## Thioredoxin Y, chloroplastic (Os01g0963400) in Oryza sativa [Q5JMR9]

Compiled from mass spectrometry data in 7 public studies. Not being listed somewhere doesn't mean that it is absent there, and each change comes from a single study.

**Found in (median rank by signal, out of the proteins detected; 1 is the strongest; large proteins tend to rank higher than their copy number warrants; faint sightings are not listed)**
  leaf — #1500 of 4500 (4 studies, 230 to 5500)
  seedling — #1600 of 4200 (1 study)
  shoot — #1800 of 4300 (1 study)
  shoot (Oryza sativa with Rhizoctonia solani) — #1800 of 4300 (1 study)
  seed — #3400 of 6000 (1 study)

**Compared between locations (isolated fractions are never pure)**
  Oryza sativa | seed vs leaf | 4.3× higher (n=3)